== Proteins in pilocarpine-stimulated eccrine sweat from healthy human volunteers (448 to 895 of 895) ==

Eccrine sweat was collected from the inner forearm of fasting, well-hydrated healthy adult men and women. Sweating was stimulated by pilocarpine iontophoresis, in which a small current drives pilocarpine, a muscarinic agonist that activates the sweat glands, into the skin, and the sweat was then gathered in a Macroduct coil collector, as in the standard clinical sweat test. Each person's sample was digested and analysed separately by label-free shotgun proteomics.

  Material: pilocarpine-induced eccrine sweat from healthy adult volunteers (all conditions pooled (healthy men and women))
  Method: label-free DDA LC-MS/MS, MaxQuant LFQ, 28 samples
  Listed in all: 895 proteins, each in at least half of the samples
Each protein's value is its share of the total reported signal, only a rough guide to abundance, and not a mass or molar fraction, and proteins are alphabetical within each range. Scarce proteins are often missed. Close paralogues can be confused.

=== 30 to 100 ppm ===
Symbol	Accession	Name
AGRN	O00468	Agrin
AMY2B/AMY2A	P19961	Alpha-amylase 2B
CA6	P23280	Carbonic anhydrase 6
CD55	P08174	Complement decay-accelerating factor
CENPF	P49454	Centromere protein F
CLTC	Q00610	Clathrin heavy chain 1
CPQ	Q9Y646	Carboxypeptidase Q
DCXR	Q7Z4W1	L-xylulose reductase
DDAH2	O95865	Putative hydrolase DDAH2
EIF5A/EIF5A2/EIF5AL1	P63241	Eukaryotic translation initiation factor 5A-1
ENDOD1	O94919	Endonuclease domain-containing 1 protein
GNPTG	Q9UJJ9	N-acetylglucosamine-1-phosphotransferase subunit gamma
GRHPR	Q9UBQ7	Glyoxylate reductase/hydroxypyruvate reductase
NPC1	O15118	NPC intracellular cholesterol transporter 1
PAICS	P22234	Bifunctional phosphoribosylaminoimidazole carboxylase/phosphoribosylaminoimidazole succinocarboxamide synthetase
PROM1	O43490	Prominin-1
PSPH	P78330	Phosphoserine phosphatase
RPS16	P62249	Small ribosomal subunit protein uS9
SPINT1	O43278	Kunitz-type protease inhibitor 1
ST6GAL1	P15907	Beta-galactoside alpha-2,6-sialyltransferase 1
TINAGL1	Q9GZM7	Tubulointerstitial nephritis antigen-like
TSPAN6	O43657	Tetraspanin-6

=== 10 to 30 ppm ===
Symbol	Accession	Protein
ACE	P12821	Angiotensin-converting enzyme
ACLY	P53396	ATP-citrate synthase
ACO1	P21399	Cytoplasmic aconitate hydratase
ACP1	P24666	Low molecular weight phosphotyrosine protein phosphatase
ADIRF	Q15847	Adipogenesis regulatory factor
AGL	P35573	Glycogen debranching enzyme
AHCYL1/AHCYL2	O43865	S-adenosylhomocysteine hydrolase-like protein 1
AK1	P00568	Adenylate kinase isoenzyme 1
AKR7A2	O43488	Aflatoxin B1 aldehyde reductase member 2
ALOX12B	O75342	Arachidonate 12-lipoxygenase, 12R-type
ALOXE3	Q9BYJ1	Hydroperoxide isomerase ALOXE3
AP2B1	P63010	AP-2 complex subunit beta
APEH	P13798	Acylamino-acid-releasing enzyme
APRT	P07741	Adenine phosphoribosyltransferase
ARF1/ARF3/ARF5	P84077	ADP-ribosylation factor 1
ARPC2	O15144	Actin-related protein 2/3 complex subunit 2
ARPC4	P59998	Actin-related protein 2/3 complex subunit 4
ARSA	P15289	Arylsulfatase A
ATIC	P31939	Bifunctional purine biosynthesis protein ATIC
ATP2A2/ATP2A1	P16615	Sarcoplasmic/endoplasmic reticulum calcium ATPase 2
B3GNT2	Q9NY97	N-acetyllactosaminide beta-1,3-N-acetylglucosaminyltransferase 2
B4GAT1	O43505	Beta-1,4-glucuronyltransferase 1
BCL2L12	Q9HB09	Bcl-2-like protein 12
BDH2	Q9BUT1	Dehydrogenase/reductase SDR family member 6
BPNT1	O95861	3'(2'),5'-bisphosphate nucleotidase 1
C1RL	Q9NZP8	Complement C1r subcomponent-like protein
CADM4	Q8NFZ8	Cell adhesion molecule 4
CALU	O43852	Calumenin
CANX	P27824	Calnexin
CAP1	Q01518	Adenylyl cyclase-associated protein 1
CAPZA2	P47755	F-actin-capping protein subunit alpha-2
CCN2	P29279	CCN family member 2
CCS	O14618	Copper chaperone for superoxide dismutase
CCT3	P49368	T-complex protein 1 subunit gamma
CCT4	P50991	T-complex protein 1 subunit delta
CCT6A	P40227	T-complex protein 1 subunit zeta
CCT8	P50990	T-complex protein 1 subunit theta
CD44	P16070	CD44 antigen
CDH1	P12830	Cadherin-1
CEACAM7	Q14002	Cell adhesion molecule CEACAM7
CHL1	O00533	Neural cell adhesion molecule L1-like protein
CKMT1A	P12532	Creatine kinase U-type, mitochondrial
CLEC2A	Q6UVW9	C-type lectin domain family 2 member A
COX16	Q9P0S2	Cytochrome c oxidase assembly protein COX16 homolog, mitochondrial
CPD	O75976	Carboxypeptidase D
CST4	P01036	Cystatin-S
CTSL	P07711	Procathepsin L
CTSZ	Q9UBR2	Cathepsin Z
CYB5R2	Q6BCY4	NADH-cytochrome b5 reductase 2
DDT/DDTL	P30046	D-dopachrome decarboxylase
DEFA3/DEFA1	P59666	Neutrophil defensin 3
DENND4C	Q5VZ89	DENN domain-containing protein 4C
DHRS11	Q6UWP2	Dehydrogenase/reductase SDR family member 11
DNASE1L2	Q92874	Deoxyribonuclease-1-like 2
DNER	Q8NFT8	Delta and Notch-like epidermal growth factor-related receptor
DNPH1	O43598	5-hydroxymethyl-dUMP N-hydrolase
DPP3	Q9NY33	Dipeptidyl peptidase 3
DSG3	P32926	Desmoglein-3
DSTN	P60981	Destrin
EFCAB14	O75071	EF-hand calcium-binding domain-containing protein 14
EFNA1	P20827	Ephrin-A1
EIF4A2/EIF4A1	Q14240	Eukaryotic initiation factor 4A-II
ERLIN2	O94905	Erlin-2
FAH	P16930	Fumarylacetoacetase
FAM3B	P58499	Protein FAM3B
FBLN5	Q9UBX5	Fibulin-5
FDPS	P14324	Farnesyl pyrophosphate synthase
FGD6	Q6ZV73	FYVE, RhoGEF and PH domain-containing protein 6
FGFBP2	Q9BYJ0	Fibroblast growth factor-binding protein 2
FKBP1A	P62942	Peptidyl-prolyl cis-trans isomerase FKBP1A
FSTL1	Q12841	Follistatin-related protein 1
GALNT1	Q10472	Polypeptide N-acetylgalactosaminyltransferase 1
GAS6	Q14393	Growth arrest-specific protein 6
GASK1B	Q6UWH4	Golgi-associated kinase 1B
GBA1	P04062	Lysosomal acid glucosylceramidase
GFUS	Q13630	GDP-L-fucose synthase
GGT3P/GGT1/GGT2P	A6NGU5	Putative glutathione hydrolase 3 proenzyme
GMDS	O60547	GDP-mannose 4,6 dehydratase
GPC1	P35052	Glypican-1
GPRC5A	Q8NFJ5	Retinoic acid-induced protein 3
GPX3	P22352	Glutathione peroxidase 3
GUSB	P08236	Beta-glucuronidase
H2BC13/H2BC14/H2BC15/…	Q99880	Histone H2B type 1-L
HNMT	P50135	Histamine N-methyltransferase
HSPA4	P34932	Heat shock 70 kDa protein 4
HSPE1	P61604	10 kDa heat shock protein, mitochondrial
HYI	Q5T013	Putative hydroxypyruvate isomerase
IDE	P14735	Insulin-degrading enzyme
IL37	Q9NZH6	Interleukin-37
INHBB	P09529	Inhibin beta B chain
JCHAIN	P01591	Immunoglobulin J chain
KLK14	Q9P0G3	Kallikrein-14
LGALS1	P09382	Galectin-1
LGALSL	Q3ZCW2	Galectin-related protein
LIPH	Q8WWY8	Lipase member H
LTA4H	P09960	Leukotriene A-4 hydrolase
LYPD5	Q6UWN5	Ly6/PLAUR domain-containing protein 5
M6PR	P20645	Cation-dependent mannose-6-phosphate receptor
MAN2B2	Q9Y2E5	Epididymis-specific alpha-mannosidase
MANBA	O00462	Beta-mannosidase
MAT2A	P31153	S-adenosylmethionine synthase isoform type-2
MBTPS1	Q14703	Membrane-bound transcription factor site-1 protease
MGP	P08493	Matrix Gla protein
MMP7	P09237	Matrilysin
MTPN	P58546	Myotrophin
MUC1	P15941	Mucin-1
MYL12A/MYL12B/MYL9	P19105	Myosin regulatory light chain 12A
NAGLU	P54802	Alpha-N-acetylglucosaminidase
NANS	Q9NR45	N-acetylneuraminate-9-phosphate synthase
NDRG2	Q9UN36	Protein NDRG2
NGFR	P08138	Tumor necrosis factor receptor superfamily member 16
NHLRC3	Q5JS37	NHL repeat-containing protein 3
NIBAN1	Q9BZQ8	Protein Niban 1
NIT2	Q9NQR4	Omega-amidase NIT2
NSF	P46459	Vesicle-fusing ATPase
NSFL1C	Q9UNZ2	NSFL1 cofactor p47
OTUB1	Q96FW1	Ubiquitin thioesterase OTUB1
PABPC3	Q9H361	Polyadenylate-binding protein 3
PAFAH1B1	P43034	Platelet-activating factor acetylhydrolase IB subunit beta
PAM	P19021	Peptidyl-glycine alpha-amidating monooxygenase
PCMT1	P22061	Protein-L-isoaspartate(D-aspartate) O-methyltransferase
PEBP4	Q96S96	Phosphatidylethanolamine-binding protein 4
PEF1	Q9UBV8	Peflin
PEPD	P12955	Xaa-Pro dipeptidase
PGM2	Q96G03	Phosphopentomutase
PGM3	O95394	Phosphoacetylglucosamine mutase
PI3	P19957	Elafin
PKP1	Q13835	Plakophilin-1
PLD3	Q8IV08	5'-3' exonuclease PLD3
PPL	O60437	Periplakin
PPP2R1A	P30153	Serine/threonine-protein phosphatase 2A 65 kDa regulatory subunit A alpha isoform
PRDX3	P30048	Thioredoxin-dependent peroxide reductase, mitochondrial
PSCA	O43653	Prostate stem cell antigen
PTGES3	Q15185	Prostaglandin E synthase 3
PTGR2	Q8N8N7	Prostaglandin reductase 2
PTPRJ	Q12913	Receptor-type tyrosine-protein phosphatase eta
PURA	Q00577	Transcriptional activator protein Pur-alpha
QDPR	P09417	Dihydropteridine reductase
RAB1B/RAB1A/RAB1C	Q9H0U4	Ras-related protein Rab-1B
RAC1	P63000	Ras-related C3 botulinum toxin substrate 1
RACK1	P63244	Small ribosomal subunit protein RACK1
RAD23B	P54727	UV excision repair protein RAD23 homolog B
RASAL1	O95294	RasGAP-activating-like protein 1
RNASE4	P34096	Ribonuclease 4
RPL12	P30050	Large ribosomal subunit protein uL11
RPL18	Q07020	Large ribosomal subunit protein eL18
RPL22	P35268	Large ribosomal subunit protein eL22
RPLP0/RPLP0P6	P05388	Large ribosomal subunit protein uL10
RPS2	P15880	Small ribosomal subunit protein uS5
RPS20	P60866	Small ribosomal subunit protein uS10
RPS3	P23396	Small ribosomal subunit protein uS3
RPSA	P08865	Small ribosomal subunit protein uS2
S100A11	P31949	Protein S100-A11
SCARB2	Q14108	Lysosome membrane protein 2
SDC1	P18827	Syndecan-1
SEC61A1/SEC61A2	P61619	Protein transport protein Sec61 subunit alpha isoform 1
SERPINA1	P01009	Alpha-1-antitrypsin
SERPINB5	P36952	Serpin B5
SET/SETSIP	Q01105	Protein SET
SH3BGRL	O75368	Adapter SH3BGRL
SLPI	P03973	Antileukoproteinase
SMPDL3A	Q92484	Cyclic GMP-AMP phosphodiesterase SMPDL3A
SPPL2A	Q8TCT8	Signal peptide peptidase-like 2A
SSR1	P43307	Translocon-associated protein subunit alpha
STK39	Q9UEW8	STE20/SPS1-related proline-alanine-rich protein kinase
SYNGR2	O43760	Synaptogyrin-2
SYPL1	Q16563	Synaptophysin-like protein 1
TAGLN2	P37802	Transgelin-2
TCN1	P20061	Transcobalamin-1
TMEM106B	Q9NUM4	Transmembrane protein 106B
TPT1	P13693	Translationally-controlled tumor protein
TSN	Q15631	Translin
TTN	Q8WZ42	Titin
TXNDC17	Q9BRA2	Thioredoxin domain-containing protein 17
TXNL1	O43396	Thioredoxin-like protein 1
TXNL4A	P83876	Thioredoxin-like protein 4A
UBE2N/UBE2NL	P61088	Ubiquitin-conjugating enzyme E2 N
UBR1	Q8IWV7	E3 ubiquitin-protein ligase UBR1
UCHL3	P15374	Ubiquitin carboxyl-terminal hydrolase isozyme L3
UGP2	Q16851	UTP--glucose-1-phosphate uridylyltransferase
VWA5A	O00534	von Willebrand factor A domain-containing protein 5A
WFDC2	Q14508	WAP four-disulfide core domain protein 2

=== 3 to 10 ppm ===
Symbol	Accession	Protein
ACTR1A	P61163	Alpha-centractin
ACTR3	P61158	Actin-related protein 3
ACY1	Q03154	Aminoacylase-1
ADK	P55263	Adenosine kinase
ADSS2	P30520	Adenylosuccinate synthetase isozyme 2
AOC1	P19801	Diamine oxidase [copper-containing]
APOA1	P02647	Apolipoprotein A-I
ARPC1A	Q92747	Actin-related protein 2/3 complex subunit 1A
ARPC3	O15145	Actin-related protein 2/3 complex subunit 3
ASL	P04424	Argininosuccinate lyase
ATOX1	O00244	Copper transport protein ATOX1
ATP1B1	P05026	Sodium/potassium-transporting ATPase subunit beta-1
B3GAT3	O94766	Galactosylgalactosylxylosylprotein 3-beta-glucuronosyltransferase 3
BAIAP2	Q9UQB8	BAR/IMD domain-containing adapter protein 2
BANF1	O75531	Barrier-to-autointegration factor
BOLA2	Q9H3K6	BolA-like protein 2
C1QBP	Q07021	Complement component 1 Q subcomponent-binding protein, mitochondrial
C1R	P00736	Complement C1r subcomponent
CAND1	Q86VP6	Cullin-associated NEDD8-dissociated protein 1
CCT2	P78371	T-complex protein 1 subunit beta
CCT5	P48643	T-complex protein 1 subunit epsilon
CCT7	Q99832	T-complex protein 1 subunit eta
CD2AP	Q9Y5K6	CD2-associated protein
CEACAM6	P40199	Cell adhesion molecule CEACAM6
CHAD	O15335	Chondroadherin
CLN5	O75503	Bis(monoacylglycero)phosphate synthase CLN5
CMBL	Q96DG6	Carboxymethylenebutenolidase homolog
CORO1B	Q9BR76	Coronin-1B
CPPED1	Q9BRF8	Serine/threonine-protein phosphatase CPPED1
CRYL1	Q9Y2S2	Lambda-crystallin homolog
CRYZ	Q08257	Quinone oxidoreductase
CSRP1	P21291	Cysteine and glycine-rich protein 1
CTSS	P25774	Cathepsin S
CTTN	Q14247	Src substrate cortactin
DNPEP	Q9ULA0	Aspartyl aminopeptidase
DPYSL2	Q16555	Dihydropyrimidinase-related protein 2
DSG2	Q14126	Desmoglein-2
EEF1B2	P24534	Elongation factor 1-beta
EEF1G	P26641	Elongation factor 1-gamma
EGFR	P00533	Epidermal growth factor receptor
EIF4B	P23588	Eukaryotic translation initiation factor 4B
EPHB4	P54760	Ephrin type-B receptor 4
EPS8L2	Q9H6S3	Epidermal growth factor receptor kinase substrate 8-like protein 2
ERAP1	Q9NZ08	Endoplasmic reticulum aminopeptidase 1
ERMP1	Q7Z2K6	Endoplasmic reticulum metallopeptidase 1
FAM3C	Q92520	Protein FAM3C
FKBP4	Q02790	Peptidyl-prolyl cis-trans isomerase FKBP4
GALNS	P34059	N-acetylgalactosamine-6-sulfatase
GALNT10	Q86SR1	Polypeptide N-acetylgalactosaminyltransferase 10
GALNT12	Q8IXK2	Polypeptide N-acetylgalactosaminyltransferase 12
GALNT2	Q10471	Polypeptide N-acetylgalactosaminyltransferase 2
GART	P22102	Trifunctional purine biosynthetic protein adenosine-3
GC	P02774	Vitamin D-binding protein
GDPD3	Q7L5L3	Lysophospholipase D GDPD3
GFPT1	Q06210	Glutamine--fructose-6-phosphate aminotransferase [isomerizing] 1
GMPPA	Q96IJ6	Mannose-1-phosphate guanylyltransferase regulatory subunit alpha
GMPPB	Q9Y5P6	Mannose-1-phosphate guanylyltransferase catalytic subunit beta
GMPR2/GMPR	Q9P2T1	GMP reductase 2
GNPDA2	Q8TDQ7	Glucosamine-6-phosphate deaminase 2
GNPNAT1	Q96EK6	Glucosamine 6-phosphate N-acetyltransferase
GPRC5B	Q9NZH0	G-protein coupled receptor family C group 5 member B
GPX1	P07203	Glutathione peroxidase 1
GSTZ1	O43708	Maleylacetoacetate isomerase
GYG1	P46976	Glycogenin-1
H2AC14/H2AC12/H2AJ/…	Q99878	Histone H2A type 1-J
HBB	P68871	Hemoglobin subunit beta
HERC1	Q15751	Probable E3 ubiquitin-protein ligase HERC1
HP	P00738	Haptoglobin
HPX	P02790	Hemopexin
HTRA1	Q92743	Serine protease HTRA1
IL36RN	Q9UBH0	Interleukin-36 receptor antagonist protein
IMPDH2	P12268	Inosine-5'-monophosphate dehydrogenase 2
ISLR	O14498	Immunoglobulin superfamily containing leucine-rich repeat protein
ISOC1	Q96CN7	Isochorismatase domain-containing protein 1
IST1	P53990	IST1 homolog
LMAN2	Q12907	Vesicular integral-membrane protein VIP36
LYZ	P61626	Lysozyme C
MAN2B1	O00754	Lysosomal alpha-mannosidase
MINPP1	Q9UNW1	Multiple inositol polyphosphate phosphatase 1
MSLN	Q13421	Mesothelin
MTHFD1	P11586	C-1-tetrahydrofolate synthase, cytoplasmic
NAP1L4	Q99733	Nucleosome assembly protein 1-like 4
NCALD	P61601	Neurocalcin-delta
NHERF1	O14745	Na(+)/H(+) exchange regulatory cofactor NHE-RF1
NIBAN2	Q96TA1	Protein Niban 2
NIPSNAP3A	Q9UFN0	Protein NipSnap homolog 3A
NIT1	Q86X76	Deaminated glutathione amidase
OPLAH	O14841	5-oxoprolinase
PADI2	Q9Y2J8	Protein-arginine deiminase type-2
PAFAH1B2	P68402	Platelet-activating factor acetylhydrolase IB subunit alpha2
PCBP1	Q15365	Poly(rC)-binding protein 1
PCYOX1	Q9UHG3	Prenylcysteine oxidase 1
PFKL	P17858	ATP-dependent 6-phosphofructokinase, liver type
PFKP	Q01813	ATP-dependent 6-phosphofructokinase, platelet type
PGRMC1	O00264	Membrane-associated progesterone receptor component 1
PHYHD1	Q5SRE7	Phytanoyl-CoA dioxygenase domain-containing protein 1
PNPO	Q9NVS9	Pyridoxine-5'-phosphate oxidase
POF1B	Q8WVV4	Protein POF1B
PPP1R1B	Q9UD71	Protein phosphatase 1 regulatory subunit 1B
PPP1R7	Q15435	Protein phosphatase 1 regulatory subunit 7
PPP2CB	P62714	Serine/threonine-protein phosphatase 2A catalytic subunit beta isoform
PREP	P48147	Prolyl endopeptidase
PSMB3	P49720	Proteasome subunit beta type-3
PSMC3	P17980	26S proteasome regulatory subunit 6A
PSMD11	O00231	26S proteasome non-ATPase regulatory subunit 11
PSMD2	Q13200	26S proteasome non-ATPase regulatory subunit 2
PSMD5	Q16401	26S proteasome non-ATPase regulatory subunit 5
PSMD8	P48556	26S proteasome non-ATPase regulatory subunit 8
PTBP1	P26599	Polypyrimidine tract-binding protein 1
PTER	Q96BW5	N-acetyltaurine hydrolase
PTPA	Q15257	Serine/threonine-protein phosphatase 2A activator
PTPRS	Q13332	Receptor-type tyrosine-protein phosphatase S
RAB14	P61106	Ras-related protein Rab-14
RAB3D	O95716	Ras-related protein Rab-3D
RAB5B/RAB5A	P61020	Ras-related protein Rab-5B
RAN	P62826	GTP-binding nuclear protein Ran
RAP1B/RAP1BL	P61224	Ras-related protein Rap-1b
RPL10A	P62906	Large ribosomal subunit protein uL1
RPL15	P61313	Large ribosomal subunit protein eL15
RPL4	P36578	Large ribosomal subunit protein uL4
RPL6	Q02878	Large ribosomal subunit protein eL6
RPL7	P18124	Large ribosomal subunit protein uL30
RPL7A	P62424	Large ribosomal subunit protein eL8
RPN1	P04843	Dolichyl-diphosphooligosaccharide--protein glycosyltransferase subunit 1
RPS15A	P62244	Small ribosomal subunit protein uS8
RPS18	P62269	Small ribosomal subunit protein uS13
RPS25	P62851	Small ribosomal subunit protein eS25
RPS28	P62857	Small ribosomal subunit protein eS28
RPS3A	P61247	Small ribosomal subunit protein eS1
RPS6	P62753	Small ribosomal subunit protein eS6
RPS8	P62241	Small ribosomal subunit protein eS8
RPS9	P46781	Small ribosomal subunit protein uS4
SCRN2	Q96FV2	Secernin-2
SELENOF	O60613	Selenoprotein F
SH3BGRL3	Q9H299	SH3 domain-binding glutamic acid-rich-like protein 3
SKP1	P63208	S-phase kinase-associated protein 1
SLC13A2	Q13183	Solute carrier family 13 member 2
SLC3A2	P08195	Amino acid transporter heavy chain SLC3A2
SOD2	P04179	Superoxide dismutase [Mn], mitochondrial
SORD	Q00796	Sorbitol dehydrogenase
SPR	P35270	Sepiapterin reductase
SSR4	P51571	Translocon-associated protein subunit delta
STAU1	O95793	Double-stranded RNA-binding protein Staufen homolog 1
STIP1	P31948	Stress-induced-phosphoprotein 1
STS	P08842	Steryl-sulfatase
TBCA	O75347	Tubulin-specific chaperone A
TCP1	P17987	T-complex protein 1 subunit alpha
TGM5	O43548	Protein-glutamine gamma-glutamyltransferase 5
TIMP2	P16035	Metalloproteinase inhibitor 2
TKFC	Q3LXA3	Triokinase/FMN cyclase
TM9SF3	Q9HD45	Transmembrane 9 superfamily member 3
TMED7	Q9Y3B3	Transmembrane emp24 domain-containing protein 7
TMEM43	Q9BTV4	Transmembrane protein 43
TMEM63A	O94886	Mechanosensitive cation channel TMEM63A
TMPRSS11E	Q9UL52	Transmembrane protease serine 11E
TPD52	P55327	Tumor protein D52
TPD52L2	O43399	Tumor protein D54
TPP1	O14773	Tripeptidyl-peptidase 1
TSG101	Q99816	Tumor susceptibility gene 101 protein
TSNAX	Q99598	Translin-associated protein X
UBE2K	P61086	Ubiquitin-conjugating enzyme E2 K
UFD1	Q92890	Ubiquitin recognition factor in ER-associated degradation protein 1
UROD	P06132	Uroporphyrinogen decarboxylase
USP5	P45974	Ubiquitin carboxyl-terminal hydrolase 5
VPS18	Q9P253	Vacuolar protein sorting-associated protein 18 homolog
VPS35	Q96QK1	Vacuolar protein sorting-associated protein 35
VTA1	Q9NP79	Vacuolar protein sorting-associated protein VTA1 homolog
VTCN1	Q7Z7D3	V-set domain-containing T-cell activation inhibitor 1
VWA1	Q6PCB0	von Willebrand factor A domain-containing protein 1
WARS1	P23381	Tryptophan--tRNA ligase, cytoplasmic
WDR45B	Q5MNZ6	WD repeat domain phosphoinositide-interacting protein 3
WDR54	Q9H977	WD repeat-containing protein 54
XPNPEP1	Q9NQW7	Xaa-Pro aminopeptidase 1

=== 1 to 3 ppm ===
Gene	Accession	Description
ATP6V1E1	P36543	V-type proton ATPase subunit E 1
BTN2A2/BTN2A1	Q8WVV5	Butyrophilin subfamily 2 member A2
CD109	Q6YHK3	CD109 antigen
CD81	P60033	CD81 antigen
CDC42	P60953	Cell division control protein 42 homolog
CEL	P19835	Bile salt-activated lipase
CHP1	Q99653	Calcineurin B homologous protein 1
CLIC3	O95833	Chloride intracellular channel protein 3
CRYM	Q14894	Ketimine reductase mu-crystallin
DIPK2A	Q8NDZ4	Divergent protein kinase domain 2A
EIF4H	Q15056	Eukaryotic translation initiation factor 4H
ENOPH1	Q9UHY7	Enolase-phosphatase E1
FCGBP	Q9Y6R7	IgGFc-binding protein
GCNT2	Q8N0V5	N-acetyllactosaminide beta-1,6-N-acetylglucosaminyl-transferase
GCSH	P23434	Glycine cleavage system H protein, mitochondrial
GGT6	Q6P531	Glutathione hydrolase 6
GLYATL2	Q8WU03	Glycine N-acyltransferase-like protein 2
GPX4	P36969	Phospholipid hydroperoxide glutathione peroxidase GPX4
H6PD	O95479	GDH/6PGL endoplasmic bifunctional protein
HDHD2	Q9H0R4	Haloacid dehalogenase-like hydrolase domain-containing protein 2
HLA-C	P10321	HLA class I histocompatibility antigen, C alpha chain
HNRNPA2B1	P22626	Heterogeneous nuclear ribonucleoproteins A2/B1
HSPA13	P48723	Heat shock 70 kDa protein 13
KIAA0319L	Q8IZA0	Dyslexia-associated protein KIAA0319-like protein
KLK6	Q92876	Kallikrein-6
KRT85	P78386	Keratin, type II cuticular Hb5
LASP1	Q14847	LIM and SH3 domain protein 1
MAT2B	Q9NZL9	Methionine adenosyltransferase 2 subunit beta
MUC5B	Q9HC84	Mucin-5B
MYO1C	O00159	Unconventional myosin-Ic
NAMPT	P43490	Nicotinamide phosphoribosyltransferase
NARS1	O43776	Asparagine--tRNA ligase, cytoplasmic
NHLRC2	Q8NBF2	NHL repeat-containing protein 2
NIF3L1	Q9GZT8	NIF3-like protein 1
NOMO3/NOMO1/NOMO2	P69849	BOS complex subunit NOMO3
PAFAH1B3	Q15102	Platelet-activating factor acetylhydrolase IB subunit alpha1
PDIA6	Q15084	Protein disulfide-isomerase A6
PIK3IP1	Q96FE7	Phosphoinositide-3-kinase-interacting protein 1
PLOD1	Q02809	Procollagen-lysine,2-oxoglutarate 5-dioxygenase 1
PLOD3	O60568	Multifunctional procollagen lysine hydroxylase and glycosyltransferase LH3
PLTP	P55058	Phospholipid transfer protein
PPP1CC/PPP1CB/PPP1CA	P36873	Serine/threonine-protein phosphatase PP1-gamma catalytic subunit
PRSS8	Q16651	Prostasin
PSMC2	P35998	26S proteasome regulatory subunit 7
PSMD3	O43242	26S proteasome non-ATPase regulatory subunit 3
PTPRF	P10586	Receptor-type tyrosine-protein phosphatase F
RAB27B	O00194	Ras-related protein Rab-27B
RAB7A	P51149	Ras-related protein Rab-7a
RPE/RPEL1	Q96AT9	Ribulose-phosphate 3-epimerase
RPL36	Q9Y3U8	Large ribosomal subunit protein eL36
RPS13	P62277	Small ribosomal subunit protein uS15
RPS19	P39019	Small ribosomal subunit protein eS19
S100A14	Q9HCY8	Protein S100-A14
SERPINB9	P50453	Serpin B9
SERPINC1	P01008	Antithrombin-III
SMR3B	P02814	Submaxillary gland androgen-regulated protein 3B
SPRING1	Q9H741	SREBP regulating gene protein
SRI	P30626	Sorcin
ST3GAL6	Q9Y274	Type 2 lactosamine alpha-2,3-sialyltransferase
TOR1B	O14657	Torsin-1B
TTLL12	Q14166	Tubulin--tyrosine ligase-like protein 12
TXNDC16	Q9P2K2	Thioredoxin domain-containing protein 16
TYMP	P19971	Thymidine phosphorylase
VPS37B	Q9H9H4	Vacuolar protein sorting-associated protein 37B
XYLT2	Q9H1B5	Xylosyltransferase 2

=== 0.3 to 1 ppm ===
Gene	Protein id	Name
FAHD2A/FAHD2B	Q96GK7	Oxaloacetate tautomerase FAHD2A, mitochondrial
GALNT3/GALNT6	Q14435	Polypeptide N-acetylgalactosaminyltransferase 3
MPST	P25325	3-mercaptopyruvate sulfurtransferase
PDGFC	Q9NRA1	Platelet-derived growth factor C
RPL24	P83731	Large ribosomal subunit protein eL24
SYNGR1	O43759	Synaptogyrin-1